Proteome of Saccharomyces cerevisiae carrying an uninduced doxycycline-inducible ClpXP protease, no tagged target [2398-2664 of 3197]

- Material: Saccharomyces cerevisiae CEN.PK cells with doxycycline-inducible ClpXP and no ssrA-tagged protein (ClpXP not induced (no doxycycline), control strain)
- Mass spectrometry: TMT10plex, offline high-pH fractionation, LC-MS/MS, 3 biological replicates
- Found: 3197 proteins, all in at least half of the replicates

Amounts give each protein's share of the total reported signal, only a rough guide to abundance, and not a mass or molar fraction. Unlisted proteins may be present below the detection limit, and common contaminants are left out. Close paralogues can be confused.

2398. NRD1, Protein NRD1; 48 ppm
2399. TAD1, tRNA-specific adenosine deaminase 1; 48 ppm
2400. IMD3, Inosine-5'-monophosphate dehydrogenase 3; 48 ppm
2401. GRH1, GRASP65 homolog protein 1; 48 ppm
2402. GWT1, GPI-anchored wall transfer protein 1; 48 ppm
2403. SWI4, Regulatory protein SWI4; 48 ppm
2404. SYG1, Protein SYG1; 48 ppm
2405. LEO1, RNA polymerase-associated protein LEO1; 48 ppm
2406. SSU72, RNA polymerase II subunit A C-terminal domain phosphatase SSU72; 47 ppm
2407. TCM62, Mitochondrial chaperone TCM62; 47 ppm
2408. AVT4, Vacuolar amino acid transporter 4; 47 ppm
2409. YIF1, Protein transport protein YIF1; 47 ppm
2410. PRP5, Pre-mRNA-processing ATP-dependent RNA helicase PRP5; 47 ppm
2411. SEC20, Protein transport protein SEC20; 47 ppm
2412. RPP2B, Large ribosomal subunit protein P2B; 47 ppm
2413. THI20, Hydroxymethylpyrimidine/phosphomethylpyrimidine kinase THI20; 47 ppm
2414. NCS2, Cytoplasmic tRNA 2-thiolation protein 2; 47 ppm
2415. RTP1, RNA polymerase II assembly factor RTP1; 47 ppm
2416. HSL7, Protein arginine N-methyltransferase HSL7; 47 ppm
2417. MRX9, MIOREX complex component 9; 47 ppm
2418. TVP18, Golgi apparatus membrane protein TVP18; 47 ppm
2419. SET3, SET domain-containing protein 3; 47 ppm
2420. AIR1, Protein AIR1; 46 ppm
2421. APM3, AP-3 complex subunit mu; 46 ppm
2422. VAR1, Small ribosomal subunit protein uS3m; 46 ppm
2423. SNT1, Probable DNA-binding protein SNT1; 46 ppm
2424. RDS3, Pre-mRNA-splicing factor RDS3; 46 ppm
2425. ARG2, Amino-acid acetyltransferase, mitochondrial; 46 ppm
2426. ESL2, EST/SMG-like protein 2; 46 ppm
2427. SEC2, Rab guanine nucleotide exchange factor SEC2; 46 ppm
2428. ALG3, Dol-P-Man:Man(5)GlcNAc(2)-PP-Dol alpha-1,3-mannosyltransferase; 46 ppm
2429. YSP2, Membrane-anchored lipid-binding protein YSP2; 46 ppm
2430. HEL2, E3 ubiquitin-protein ligase HEL2; 46 ppm
2431. LDO16, Lipid droplet organization protein LDO16; 46 ppm
2432. TUL1, Transmembrane E3 ubiquitin-protein ligase 1; 46 ppm
2433. BUD4, Bud site selection protein 4; 46 ppm
2434. PCF11, Protein PCF11; 46 ppm
2435. TSC11, Target of rapamycin complex 2 subunit TSC11; 46 ppm
2436. DFG5, Mannan endo-1,6-alpha-mannosidase DFG5; 46 ppm
2437. MLH1, DNA mismatch repair protein MLH1; 46 ppm
2438. CCH1, Calcium-channel protein CCH1; 46 ppm
2439. SLY41, Uncharacterized transporter SLY41; 46 ppm
2440. MEX67, mRNA export factor MEX67; 46 ppm
2441. YDR115W, Large ribosomal subunit protein bL34m; 46 ppm
2442. CPR8, Peptidyl-prolyl cis-trans isomerase CYP8; 45 ppm
2443. MSF1, Phenylalanine--tRNA ligase, mitochondrial; 45 ppm
2444. TAM41, Phosphatidate cytidylyltransferase, mitochondrial; 45 ppm
2445. YDR222W, SVF1-like protein YDR222W; 45 ppm
2446. LYS14, Lysine biosynthesis regulatory protein LYS14; 45 ppm
2447. BTT1, Nascent polypeptide-associated complex subunit beta-2; 45 ppm
2448. TIM13, Mitochondrial import inner membrane translocase subunit TIM13; 45 ppm
2449. TUB1, Tubulin alpha-1 chain; 45 ppm
2450. RAD5, DNA repair protein RAD5; 45 ppm
2451. YLR257W, Uncharacterized protein YLR257W; 45 ppm
2452. LDB19, Protein LDB19; 45 ppm
2453. VTC5, Vacuole transporter chaperone complex subunit 5; 44 ppm
2454. INP51, Phosphatidylinositol 4,5-bisphosphate 5-phosphatase INP51; 44 ppm
2455. IRC5, Uncharacterized ATP-dependent helicase IRC5; 44 ppm
2456. PUT3, Proline utilization trans-activator; 44 ppm
2457. ALG2, Alpha-1,3/1,6-mannosyltransferase ALG2; 44 ppm
2458. RDL2, Thiosulfate sulfurtransferase RDL2, mitochondrial; 44 ppm
2459. RCO1, Transcriptional regulatory protein RCO1; 44 ppm
2460. TRS85, Trafficking protein particle complex III-specific subunit 85; 44 ppm
2461. MRPS9, Small ribosomal subunit protein uS9m; 44 ppm
2462. SKY1, Serine/threonine-protein kinase SKY1; 44 ppm
2463. UTR1, NAD(+) kinase; 44 ppm
2464. YCR023C, Major facilitator superfamily domain-containing protein YCR023C; 44 ppm
2465. NNR2, ATP-dependent (S)-NAD(P)H-hydrate dehydratase; 44 ppm
2466. YNL095C, Uncharacterized transporter YNL095C; 44 ppm
2467. ORT1, Mitochondrial ornithine transporter 1; 44 ppm
2468. GRS2, Glycine--tRNA ligase 2; 44 ppm
2469. IML2, Inclusion body clearance protein IML2; 44 ppm
2470. SCS22, Vesicle-associated membrane protein-associated protein SCS22; 44 ppm
2471. BEM3, GTPase-activating protein BEM3; 44 ppm
2472. AFG1, Protein AFG1; 44 ppm
2473. PUP3, Proteasome subunit beta type-3; 44 ppm
2474. MRP10, Small ribosomal subunit protein mS37; 43 ppm
2475. BAS1, Myb-like DNA-binding protein BAS1; 43 ppm
2476. SNX4, Sorting nexin-4; 43 ppm
2477. FRE4, Ferric reductase transmembrane component 4; 43 ppm
2478. JJJ1, J protein JJJ1; 43 ppm
2479. OCA4, Protein OCA4; 43 ppm
2480. RPL8A, Large ribosomal subunit protein eL8A; 43 ppm
2481. SPT2, Protein SPT2; 43 ppm
2482. ENT4, Epsin-4; 43 ppm
2483. DMA1, E3 ubiquitin-protein ligase DMA1; 43 ppm
2484. LUC7, Protein LUC7; 43 ppm
2485. PBY1, Probable tubulin--tyrosine ligase PBY1; 43 ppm
2486. RAD2, DNA repair protein RAD2; 43 ppm
2487. PTC3, Protein phosphatase 2C homolog 3; 43 ppm
2488. MPE1, Protein MPE1; 43 ppm
2489. MET30, F-box protein MET30; 43 ppm
2490. KSP1, Serine/threonine-protein kinase KSP1; 43 ppm
2491. HNT1, Adenosine 5'-monophosphoramidase HNT1; 42 ppm
2492. COX20, Cytochrome c oxidase assembly protein COX20, mitochondrial; 42 ppm
2493. MUK1, Protein MUK1; 42 ppm
2494. SAT4, Serine/threonine-protein kinase HAL4/SAT4; 42 ppm
2495. RTK1, Probable serine/threonine-protein kinase RTK1; 42 ppm
2496. BRF1, Transcription factor IIIB 70 kDa subunit; 42 ppm
2497. MPT5, Suppressor protein MPT5; 42 ppm
2498. SPP381, Pre-mRNA-splicing factor SPP381; 42 ppm
2499. YGL159W, Uncharacterized protein YGL159W; 42 ppm
2500. AI1, Putative COX1/OXI3 intron 1 protein; 42 ppm
2501. MIT1, Transcriptional regulator MIT1; 42 ppm
2502. RPD3, Histone deacetylase RPD3; 42 ppm
2503. TDA5, Uncharacterized oxidoreductase TDA5; 42 ppm
2504. ATP6, ATP synthase subunit a; 42 ppm
2505. YCT1, High affinity cysteine transporter; 42 ppm
2506. REF2, RNA end formation protein 2; 42 ppm
2507. YHL017W, Uncharacterized membrane protein YHL071W; 42 ppm
2508. CDC31, Cell division control protein 31; 42 ppm
2509. SLS1, Sigma-like sequence protein 1, mitochondrial; 42 ppm
2510. URN1, Pre-mRNA-splicing factor URN1; 41 ppm
2511. PTH2, Peptidyl-tRNA hydrolase 2; 41 ppm
2512. ISC1, Inositol phosphosphingolipids phospholipase C; 41 ppm
2513. ACB1, Acyl-CoA-binding protein; 41 ppm
2514. YCK3, Casein kinase I homolog 3; 41 ppm
2515. ILV6, Acetolactate synthase small subunit, mitochondrial; 41 ppm
2516. NUP100, Nucleoporin NUP100/NSP100; 41 ppm
2517. NBP1, NAP1-binding protein; 41 ppm
2518. RTC4, Restriction of telomere capping protein 4; 41 ppm
2519. RGA2, Rho-type GTPase-activating protein 2; 41 ppm
2520. TRX2, Thioredoxin-2; 41 ppm
2521. SYS1, Protein SYS1; 41 ppm
2522. SLT2, Mitogen-activated protein kinase SLT2/MPK1; 41 ppm
2523. ART5, Arrestin-related trafficking adapter 5; 41 ppm
2524. AEP1, ATPase expression protein 1, mitochondrial; 41 ppm
2525. CYT2, Holocytochrome-c1 synthase; 41 ppm
2526. BNR1, BNI1-related protein 1; 41 ppm
2527. ATX2, Metal homeostasis factor ATX2; 41 ppm
2528. MRL1, Mannose 6-phosphate receptor-like protein 1; 41 ppm
2529. LCP5, U3 small nucleolar ribonucleoprotein protein LCP5; 41 ppm
2530. YLR173W, Putative uncharacterized protein YLR173W; 41 ppm
2531. MLH2, DNA mismatch repair protein MLH2; 41 ppm
2532. SEC22, Protein transport protein SEC22; 41 ppm
2533. RFT1, Man(5)GlcNAc(2)-PP-dolichol translocation protein RFT1; 41 ppm
2534. LAM1, Membrane-anchored lipid-binding protein LAM1; 41 ppm
2535. DIA4, Serine--tRNA ligase, mitochondrial; 41 ppm
2536. PMT3, Dolichyl-phosphate-mannose--protein mannosyltransferase 3; 40 ppm
2537. TMS1, Membrane protein TMS1; 40 ppm
2538. APA1, Protein APA1; 40 ppm
2539. HMF1, Protein HMF1; 40 ppm
2540. PRP3, U4/U6 small nuclear ribonucleoprotein PRP3; 40 ppm
2541. RNH201, Ribonuclease H2 subunit A; 40 ppm
2542. REP2, Partitioning protein REP2; 40 ppm
2543. DAS1, F-box protein DAS1; 40 ppm
2544. APQ12, Nuclear membrane organization protein APQ12; 40 ppm
2545. UGA3, Transcriptional activator protein UGA3; 40 ppm
2546. YEL043W, Uncharacterized protein YEL043W; 40 ppm
2547. CWC27, Peptidyl-prolyl isomerase CWC27; 40 ppm
2548. ORC2, Origin recognition complex subunit 2; 40 ppm
2549. ADH5, Alcohol dehydrogenase 5; 40 ppm
2550. SOL1, 6-phosphogluconolactonase-like protein 1; 40 ppm
2551. TWF1, Twinfilin-1; 40 ppm
2552. PDR17, Phosphatidylinositol transfer protein PDR17; 40 ppm
2553. ERG2, C-8 sterol isomerase ERG2; 40 ppm
2554. PDE1, 3',5'-cyclic-nucleotide phosphodiesterase 1; 40 ppm
2555. PRP40, Pre-mRNA-processing protein PRP40; 40 ppm
2556. SOL3, 6-phosphogluconolactonase 3; 40 ppm
2557. VMA9, V-type proton ATPase subunit e; 40 ppm
2558. RRP45, Exosome complex component RRP45; 39 ppm
2559. OKP1, Inner kinetochore subunit OKP1; 39 ppm
2560. KAP104, Importin subunit beta-2; 39 ppm
2561. PKR1, V-type ATPase assembly factor PKR1; 39 ppm
2562. JIP4, Uncharacterized protein JIP4; 39 ppm
2563. GRX1, Glutaredoxin-1; 39 ppm
2564. ATP12, Protein ATP12, mitochondrial; 39 ppm
2565. MON1, Vacuolar fusion protein MON1; 39 ppm
2566. HNM1, Choline transporter; 39 ppm
2567. YML119W, Uncharacterized protein YML119W; 39 ppm
2568. PLP2, Phosducin-like protein 2; 39 ppm
2569. NPR2, Nitrogen permease regulator 2; 39 ppm
2570. UTP18, U3 small nucleolar RNA-associated protein 18; 38 ppm
2571. YAP3, AP-1-like transcription factor YAP3; 38 ppm
2572. SPS19, Peroxisomal 2,4-dienoyl-CoA reductase SPS19 [(3E)-enoyl-CoA-producing]; 38 ppm
2573. CMR1, DNA damage-binding protein CMR1; 38 ppm
2574. TDA3, Putative oxidoreductase TDA3; 38 ppm
2575. TAZ1, Tafazzin; 38 ppm
2576. SDS3, Transcriptional regulatory protein SDS3; 38 ppm
2577. DGK1, CTP-dependent diacylglycerol kinase 1; 38 ppm
2578. VPS52, Vacuolar protein sorting-associated protein 52; 38 ppm
2579. PEX8, Peroxisomal biogenesis factor 8; 38 ppm
2580. CAK1, Serine/threonine-protein kinase CAK1; 38 ppm
2581. VPS34, Phosphatidylinositol 3-kinase VPS34; 38 ppm
2582. GTF1, Glutamyl-tRNA(Gln) amidotransferase subunit F, mitochondrial; 38 ppm
2583. CCZ1, Vacuolar fusion protein CCZ1; 38 ppm
2584. GPX2, Glutathione peroxidase-like peroxiredoxin 2; 38 ppm
2585. PPN1, Endopolyphosphatase; 38 ppm
2586. THP1, Nuclear mRNA export protein THP1; 38 ppm
2587. EFM2, Protein-lysine N-methyltransferase EFM2; 38 ppm
2588. ESP1, Separin; 38 ppm
2589. ATR1, Aminotriazole resistance protein; 38 ppm
2590. ADD37, Alpha1-proteinase inhibitor-degradation deficient protein 37; 38 ppm
2591. MSB3, GTPase-activating protein GYP3; 38 ppm
2592. FCF1, rRNA-processing protein FCF1; 37 ppm
2593. TGS1, Trimethylguanosine synthase; 37 ppm
2594. NMA2, Nicotinamide/nicotinic acid mononucleotide adenylyltransferase 2; 37 ppm
2595. LMO1, ELMO family protein LMO1; 37 ppm
2596. YGL108C, Uncharacterized protein YGL108C; 37 ppm
2597. SOV1, Protein SOV1, mitochondrial; 37 ppm
2598. SFH1, Chromatin structure-remodeling complex subunit SFH1; 37 ppm
2599. MUB1, MYND-type zinc finger protein MUB1; 37 ppm
2600. YND1, Golgi apyrase; 37 ppm
2601. IMD2, Inosine-5'-monophosphate dehydrogenase 2; 37 ppm
2602. YBR230W-A, Uncharacterized protein YBR230W-A; 37 ppm
2603. ERD1, Protein ERD1; 37 ppm
2604. REX3, RNA exonuclease 3; 37 ppm
2605. IZH1, ADIPOR-like receptor IZH1; 37 ppm
2606. TAF10, SAGA complex/transcription factor TFIID complex subunit TAF10; 37 ppm
2607. ECM5, Protein ECM5; 37 ppm
2608. BZZ1, Protein BZZ1; 37 ppm
2609. PWP1, Periodic tryptophan protein 1; 37 ppm
2610. YOR131C, Uncharacterized hydrolase YOR131C; 37 ppm
2611. CPR2, Peptidyl-prolyl cis-trans isomerase B; 36 ppm
2612. GAL11, Mediator of RNA polymerase II transcription subunit 15; 36 ppm
2613. PRP38, Pre-mRNA-splicing factor 38; 36 ppm
2614. UBP14, Ubiquitin carboxyl-terminal hydrolase 14; 36 ppm
2615. RGP1, Guanine nucleotide exchange factor subunit RGP1; 36 ppm
2616. PTC4, Protein phosphatase 2C homolog 4; 36 ppm
2617. SCS7, Ceramide very long chain fatty acid hydroxylase SCS7; 36 ppm
2618. VPS41, Vacuolar protein sorting-associated protein 41; 36 ppm
2619. ILV1, Threonine dehydratase, mitochondrial; 36 ppm
2620. SKP1, Suppressor of kinetochore protein 1; 36 ppm
2621. YJR039W, Uncharacterized protein YJR039W; 36 ppm
2622. BNA2, Indoleamine 2,3-dioxygenase; 36 ppm
2623. CIN1, Chromosome instability protein 1; 36 ppm
2624. TOF2, Topoisomerase 1-associated factor 2; 36 ppm
2625. CDC4, Cell division control protein 4; 36 ppm
2626. MTM1, Mitochondrial carrier protein MTM1; 36 ppm
2627. NSI1, RNA polymerase I termination factor; 36 ppm
2628. DUS4, tRNA-dihydrouridine(20a/20b) synthase [NAD(P)+]; 36 ppm
2629. RRG8, Required for respiratory growth protein 8, mitochondrial; 36 ppm
2630. RNH70, RNA exonuclease 1; 36 ppm
2631. OCA2, Tyrosine-protein phosphatase-like protein OCA2; 36 ppm
2632. MST28, Multicopy suppressor of SEC21 protein 28; 36 ppm
2633. ATG11, Autophagy-related protein 11; 36 ppm
2634. MMS2, Ubiquitin-conjugating enzyme variant MMS2; 36 ppm
2635. PTI1, Protein PTI1; 36 ppm
2636. ATG23, Autophagy-related protein 23; 36 ppm
2637. PTC2, Protein phosphatase 2C homolog 2; 35 ppm
2638. COG2, Conserved oligomeric Golgi complex subunit 2; 35 ppm
2639. YPR071W, Uncharacterized membrane protein YPR071W; 35 ppm
2640. ULS1, ATP-dependent helicase ULS1; 35 ppm
2641. BUL2, Ubiquitin ligase-binding protein BUL2; 35 ppm
2642. DRN1, CWF19-like protein DRN1; 35 ppm
2643. MRX10, MIOREX complex component 10; 35 ppm
2644. NVJ1, Nucleus-vacuole junction protein 1; 35 ppm
2645. UTP13, U3 small nucleolar RNA-associated protein 13; 35 ppm
2646. DOA4, Ubiquitin carboxyl-terminal hydrolase 4; 35 ppm
2647. ODC1, Mitochondrial 2-oxodicarboxylate carrier 1; 35 ppm
2648. DUF1, DUB-associated factor 1; 35 ppm
2649. TBS1, Uncharacterized transcriptional regulatory protein TBS1; 35 ppm
2650. GPI16, GPI transamidase component GPI16; 35 ppm
2651. YGR117C, Uncharacterized protein YGR117C; 35 ppm
2652. SCP1, Transgelin; 35 ppm
2653. RNH202, Ribonuclease H2 subunit B; 35 ppm
2654. SLN1, Osmosensing histidine protein kinase SLN1; 35 ppm
2655. TAF11, Transcription initiation factor TFIID subunit 11; 35 ppm
2656. PUS9, tRNA pseudouridine(32) synthase, mitochondrial; 35 ppm
2657. ARN1, Siderophore iron transporter ARN1; 34 ppm
2658. TMA23, Protein TMA23; 34 ppm
2659. HPM1, Histidine protein methyltransferase 1; 34 ppm
2660. ECM38, Glutathione hydrolase proenzyme; 34 ppm
2661. RMP1, Ribonuclease MRP protein subunit RMP1; 34 ppm
2662. KCC4, Probable serine/threonine-protein kinase KCC4; 34 ppm
2663. USE1, Protein transport protein USE1; 34 ppm
2664. STB6, Protein STB6; 34 ppm